== rpl31 Large ribosomal subunit protein eL31, Schizosaccharomyces pombe ==

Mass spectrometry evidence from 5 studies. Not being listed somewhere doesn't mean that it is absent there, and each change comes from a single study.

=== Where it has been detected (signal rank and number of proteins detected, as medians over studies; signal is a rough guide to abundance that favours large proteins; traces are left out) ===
- cultured cells	rank 200 of 1800 (4 studies, 110 to 270)

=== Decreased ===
- phosphate-free medium for 4 h vs before starvation [Schizosaccharomyces pombe whole-cell lysates]: 1.3x
- phosphate-free medium for 8 h vs before starvation [Schizosaccharomyces pombe whole-cell lysates]: 2.6x
- phosphate-free medium for 12 h vs before starvation [Schizosaccharomyces pombe whole-cell lysates]: 4x
- phosphate-free medium for 24 h vs before starvation [Schizosaccharomyces pombe whole-cell lysates]: 6.5x